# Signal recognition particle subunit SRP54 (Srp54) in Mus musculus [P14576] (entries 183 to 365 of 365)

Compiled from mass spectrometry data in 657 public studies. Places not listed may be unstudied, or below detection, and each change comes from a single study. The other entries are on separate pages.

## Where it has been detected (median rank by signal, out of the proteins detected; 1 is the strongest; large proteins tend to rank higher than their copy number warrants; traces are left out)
- cardiac endothelial cells: #1100 of 2100 (1 study)
- cortical cultures (Mus musculus with Human alphaherpesvirus 1): #1500 of 4100 (1 study)
- prefrontal cortex: #1700 of 5100 (3 studies, 1500 to 2000)
- activated splenocytes: #1700 of 5000 (1 study)
- muscle satellite cells: #1300 of 2700 (1 study)
- astrocytes: #2000 of 6800 (2 studies, 410 to 3600)
- mIMCD-3 cells: #1800 of 5100 (2 studies, 1400 to 2100)
- corpus callosum: #1800 of 5100 (2 studies, 940 to 2600)
- kidney: #1900 of 5800 (20 studies, middle half 1500 to 2000)
- lung: #1900 of 5800 (17 studies, middle half 1700 to 2300)
- induced regulatory T cells: #1600 of 3800 (1 study)
- tail tendon: #1200 of 2300 (1 study)
- cortical cultures: #1700 of 4200 (1 study)
- RIL-175 cells: #1100 of 1900 (1 study)
- mast cells: #2100 of 6600 (1 study)
- primary neurons: #2500 of 9200 (1 study)
- colon: #1600 of 3900 (9 studies, middle half 1400 to 1700)
- 3T3-L1 adipocytes: #1400 of 3000 (1 study)
- small intestine epithelium: #1700 of 4200 (2 studies, 1600 to 1800)
- osteoclasts: #1500 of 3400 (1 study)
- pulmonary artery smooth muscle cells: #1200 of 2200 (1 study)
- right ventricle: #1800 of 4900 (3 studies, 1700 to 2600)
- brainstem: #1800 of 5000 (2 studies, 1400 to 2300)
- NCU10K cells: #1600 of 3600 (1 study)
- thoracic aorta: #2300 of 7900 (1 study)
- small intestine: #2000 of 6000 (2 studies, 1800 to 2300)
- quadriceps muscle: #1700 of 4200 (2 studies, 1600 to 1800)
- full-grown oocytes: #1600 of 3800 (2 studies, 1300 to 2000)
- blastocyst: #1800 of 4400 (3 studies, 1600 to 2400)
- cardiomyocytes: #2000 of 5800 (2 studies, 950 to 3100)
- back skin dermis: #1200 of 1900 (1 study)
- embryo: #2000 of 5400 (2 studies, 810 to 3200)
- cecal submucosal edema: #1200 of 2100 (1 study)
- olfactory bulb: #1900 of 4800 (2 studies)
- tibialis anterior muscle: #1500 of 3000 (1 study)
- pre-B cells: #1500 of 3000 (2 studies, 1200 to 1900)
- sciatic nerve: #2300 of 6700 (4 studies, 1400 to 3200)
- bone marrow-derived dendritic cells (Mus musculus with Murine coronavirus): #1400 of 2600 (1 study)
- C2C12 myotubes: #1700 of 3700 (4 studies, 1500 to 1800)
- forepaw: #1700 of 3500 (1 study)
- ear dermis: #1200 of 2000 (1 study)
- superior mesenteric artery: #1400 of 2400 (1 study)
- bone marrow inflammatory monocytes: #2300 of 6700 (1 study)
- brain: #2200 of 5800 (32 studies, middle half 1700 to 2600)
- midbrain: #2000 of 5100 (1 study)
- reprogrammed hepatocytes: #1800 of 3800 (1 study)
- AML12 cells: #1800 of 4100 (3 studies, 1300 to 2100)
- nucleus pulposus: #1900 of 4300 (1 study)
- hippocampal neurons: #2500 of 7300 (2 studies, 1700 to 3200)
- skin: #1500 of 2700 (3 studies, 850 to 1700)
- Y1 cells: #1700 of 3400 (1 study)
- brown adipose tissue: #2000 of 4700 (7 studies, 1500 to 2400)
- cecum: #1900 of 4200 (1 study)
- spinal cord: #2200 of 5300 (2 studies, 2100 to 2200)
- jejunum: #2200 of 5400 (3 studies, 1500 to 2300)
- Pfa1 embryonic fibroblasts: #1300 of 1900 (1 study)
- sperm: #2000 of 4200 (1 study)
- large intestine: #2600 of 7300 (1 study)
- marginal zone B cells: #2100 of 4900 (1 study)
- splenic marginal zone B cells: #2100 of 4900 (1 study)
- oocytes: #1800 of 3700 (3 studies, 1800 to 2000)
- frontal cortex: #2300 of 5400 (2 studies, 2200 to 2300)
- oocytes and preimplantation embryos: #1600 of 2600 (1 study)
- skeletal muscle: #1900 of 3700 (8 studies, middle half 1100 to 2100)
- cultured hippocampal neurons: #2100 of 4400 (1 study)
- cerebellum: #2300 of 5700 (8 studies, middle half 1900 to 2700)
- muscle-tendon junction: #1800 of 3400 (1 study)
- back skin: #1900 of 3600 (1 study)
- left ventricle: #2200 of 4900 (4 studies, 1500 to 2800)
- striatum: #2400 of 5700 (7 studies, 1800 to 4700)
- lung neutrophils: #2000 of 4000 (2 studies, 1400 to 2500)
- macrophages: #2300 of 5500 (2 studies, 2200 to 2500)
- tendon: #1900 of 3600 (1 study)
- gonadal adipose tissue: #2600 of 6400 (1 study)
- hypothalamus: #2500 of 6200 (6 studies, 2000 to 3400)
- glomerular endothelial cells: #2000 of 4000 (1 study)
- brain endothelial cells: #2100 of 4300 (5 studies, 1100 to 2700)
- hippocampus: #2300 of 4900 (28 studies, middle half 1800 to 2800)
- soleus muscle: #2300 of 4900 (4 studies, 1900 to 3000)
- abscess interface (Mus musculus with Staphylococcus aureus): #1500 of 2200 (1 study)
- 8-cell embryo: #2100 of 3900 (2 studies, 1600 to 2500)
- bone marrow-derived dendritic cells: #1800 of 2900 (2 studies, 1400 to 2200)
- glomerulus: #2400 of 5100 (4 studies, 1300 to 3300)
- calvaria: #2300 of 4600 (1 study)
- heart: #2300 of 4500 (18 studies, middle half 1900 to 2900)
- mesangial cells: #2000 of 3500 (1 study)
- gastrocnemius muscle: #2400 of 4700 (2 studies, 2300 to 2400)
- cortico-hippocampal neurons: #2100 of 3800 (1 study)
- cortical thymic epithelial cells: #1900 of 2900 (1 study)
- bone marrow neutrophils: #2200 of 4000 (3 studies, 1100 to 2300)
- spleen T cells: #2000 of 3300 (1 study)
- aorta: #2300 of 4400 (3 studies, 2300 to 2400)
- nucleus accumbens: #2600 of 5400 (1 study)
- Hepa 1-6 cells: #3200 of 7800 (1 study)
- circle of Willis: #2300 of 4000 (1 study)
- peripheral nerve: #2000 of 2900 (1 study)
- gonadal white adipocytes: #3300 of 7600 (1 study)
- MII oocytes: #2700 of 5200 (3 studies, 1400 to 3500)
- adipose tissue: #3200 of 6500 (1 study)
- subcutaneous white adipose tissue: #3100 of 6100 (3 studies, 2800 to 3300)
- cortical GFP-negative cells: #2500 of 3900 (2 studies, 1800 to 3200)
- late 2-cell embryo: #3000 of 5200 (2 studies, 2600 to 3300)
- cortex: #3400 of 6700 (1 study)
- late 1-cell embryo: #3100 of 5200 (2 studies, 2900 to 3300)
- podocytes: #3200 of 5500 (2 studies, 2100 to 4300)

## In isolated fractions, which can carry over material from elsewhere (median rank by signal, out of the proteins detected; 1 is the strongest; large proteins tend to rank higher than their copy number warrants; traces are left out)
- cerebral cortex, cytosol: #310 of 8200 (1 study)
- hippocampus, cytosol: #320 of 7800 (1 study)
- liver, post-nuclear supernatant: #400 of 3800 (1 study)
- bone marrow-derived dendritic cells, phagosomes: #360 of 2300 (1 study)
- liver, nuclear extract: #720 of 6500 (1 study)
- cerebral cortex, synaptosomes: #860 of 8100 (1 study)
- hippocampus, synaptosomes: #870 of 8100 (1 study)
- liver, extracellular matrix: #520 of 2800 (1 study)
- lung, extracellular vesicles: #600 of 3600 (1 study)
- retina photoreceptor segments, photoreceptor segments: #580 of 3000 (1 study)
- T-cell blasts, exosomes: #630 of 3100 (1 study)
- bone marrow, cytoplasm: #1100 of 7300 (1 study)
- neocortex, polysomes: #570 of 2000 (1 study)
- brain, pericentric heterochromatin: #690 of 2800 (1 study)
- liver, cytoplasm: #1100 of 6600 (1 study)
- pancreas, soluble fraction: #900 of 4000 (1 study)
- embryonic stem cells, nucleus: #1100 of 5400 (2 studies, 1000 to 1100)
- primary myoblasts, cytoplasm: #900 of 3800 (1 study)
- tail tendon, soluble fraction: #760 of 2600 (1 study)
- C2C12 cells, cytoplasm: #1300 of 6900 (1 study)
- kidney, nuclear extract: #1300 of 7200 (1 study)
- pluripotent stem cells, chromatin: #1100 of 5600 (1 study)
- retina outer nuclear layer, outer nuclear layer: #860 of 3200 (1 study)
- T-cell blasts, T-cell immunological synaptosomes: #920 of 3300 (1 study)
- heart left ventricle, soluble fraction: #1000 of 3800 (1 study)
- small intestinal epithelial cells, cytosol: #1200 of 4900 (1 study)
- brain endothelial cells, extracellular vesicles: #1200 of 4900 (1 study)
- bone marrow, membranes: #1600 of 8500 (1 study)
- lung, nuclear extract: #1600 of 7400 (1 study)
- heart, membranes: #1300 of 4900 (1 study)
- cerebral cortex, synaptoneurosomes: #1900 of 8600 (1 study)
- brain microvessels, microvascular fragments: #2200 of 9100 (1 study)

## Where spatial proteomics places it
- endoplasmic reticulum: cortical neurons, primary neurons

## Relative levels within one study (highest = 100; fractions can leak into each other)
- liver 100, kidney 60, brain 47
- thymus 100, spleen 78, lung 46
- liver 100, kidney 57, brain 41
- paw skin 100, dorsal root ganglion 68, sciatic nerve 29, dorsal spinal cord 27
- fractions of neural stem cells: whole 100, nucleus 77, cytosol 42
- fractions of 4T1 cells: large extracellular vesicles 100, 2800 g pellet 86, blebbisomes 50, small extracellular vesicles 40, down to motile vesicles 7

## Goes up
- activated vs naive [primary B cells from mouse lymph nodes]: 1.6-fold (n=3)
- blastocyst vs full-grown oocyte [blastocysts from C57BL/6J female x PWK/PhJ male mice, cultured in vitro from 8-cell embryos vs full-grown oocytes of C57BL/6J female mice]: 2-fold (n=2)
- C. rodentium-attached vs non-attached cells, wild-type infection at 6 dpi [EpCAM+ colonic epithelial cells sorted from distal colon of C57BL/6 mice]: 1.3-fold (n=3)
- 8 weeks high-fat diet vs 8 weeks regular chow [epididymal visceral white adipose tissue of mice]: 2.2-fold (n=5)
- 4 weeks high-fat diet then 4 weeks chow vs 8 weeks regular chow [epididymal visceral white adipose tissue of mice]: 2-fold (n=5)
- 96 h vs 0 h [mouse embryonic stem cell-derived gastruloids]: 1.5-fold (n=3)
- 120 h vs 0 h [mouse embryonic stem cell-derived gastruloids]: 1.7-fold (n=3)
- 48 h vs 0 h [mouse embryonic stem cell-derived gastruloids]: 1.9-fold (n=3)
- 72 h vs 0 h [mouse embryonic stem cell-derived gastruloids]: 2-fold (n=3)
- DEN-induced tumor vs nontumor tissue of DEN-treated mice [mitochondria isolated from liver of adult C3H/HeJ mice]: 3.2-fold (n=9)
- 4F mini-oocytes (day 21) vs in vivo fully grown oocytes [oocyte-like cells (mini-oocytes) induced in culture from mouse embryonic stem cells vs fully grown oocytes collected from ovaries of mice]: 2-fold (n=3)
- 8F mini-oocytes (day 21) vs in vivo fully grown oocytes [oocyte-like cells (mini-oocytes) induced in culture from mouse embryonic stem cells vs fully grown oocytes collected from ovaries of mice]: 2.5-fold (n=3)
- valinomycin vs vehicle [mouse NIH-3T3 fibroblasts]: 3.8-fold (n=3)
- 24 h 2D culture of primary hepatocytes vs whole liver [primary hepatocytes isolated from liver of adult male C57BL/6NTac mice and 2D-cultured vs liver of adult male C57BL/6NTac mice]: 2-fold (n=8)
- Pkp2 conditional knockout vs control [right ventricle of mice]: 1.3-fold (n=5)
- 5% protein vs 20% protein diet, both high-carbohydrate, wild type [white adipose tissue of mice]: 1.6-fold (n=4)

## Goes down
- liver-specific Lonp1 knockout vs wild type [liver of mice]: 1.8-fold (n=3)
- 32 °C vs 37 °C, both in 350 mOsm/l medium [quiescent primary lung fibroblasts from mice, grown to confluence in culture]: 1.4-fold (n=2)
- postnatal day 5 vs day 2 [oocytes isolated from mouse ovaries]: 1.5-fold (n=6)
- high-fat diet vs control diet [subcutaneous white adipose tissue of adult male C57BL/6 mice]: 1.6-fold (n=6)

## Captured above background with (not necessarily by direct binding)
- FAM134B1/FAM134B2 complex pull-down vs uninduced control [BiCAP GFP-trap pull-downs of FAM134B1-Venus fragment complexes from C2C12 myotubes]: 3.7-fold (n=4)
- APEX2-CCNF biotinylation with biotin-phenol vs without biotin-phenol [streptavidin pull-downs from mouse N2a cells stably expressing myc-APEX2-CCNF]: 2.2-fold (n=3)

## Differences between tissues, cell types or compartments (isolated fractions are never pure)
- MoVes vs small EVs [extracellular vesicles from mouse 4T1 breast cancer cells]: 5.3-fold lower (n=3)
- MoVes vs large EVs [extracellular vesicles from mouse 4T1 breast cancer cells]: 17-fold lower (n=3)
- dorsal spinal cord vs dorsal root ganglia [Mus musculus]: 2.5-fold lower (n=6)
- kidney vs brain [Mus musculus]: 1.4-fold higher (n=2)
- kidney vs liver, ZT4 [Mus musculus nuclear extract]: 2.1-fold lower (n=3)
- kidney vs liver, ZT7 [Mus musculus nuclear extract]: 2.3-fold lower (n=3)
- kidney vs liver, ZT10 [Mus musculus nuclear extract]: 3.2-fold lower (n=3)
- liver vs brain [Mus musculus]: 2.1-fold higher (n=2)
- liver vs brain [Mus musculus]: 2.4-fold higher (n=2)
- lung vs kidney [Mus musculus]: quantified only in lung (n=3)
- lung vs liver, ZT7 [Mus musculus nuclear extract]: 3.3-fold lower (n=3)
- lung vs liver, ZT10 [Mus musculus nuclear extract]: 2.8-fold lower (n=3)
- nucleus vs cytosol [mouse neural stem cells]: 1.8-fold higher (n=4)
- pDC vs cDC2 [Mus musculus]: 1.5-fold higher (n=4)
- outer nuclear layer vs photoreceptor segments, in control mice [Mus musculus]: 1.8-fold lower (n=6)
- exosomes vs parental cell lysate [Mus musculus T-cell blasts]: 4.5-fold higher (n=3)
- TIS vs parental cell lysate [Mus musculus T-cell blasts]: 4.1-fold higher (n=3)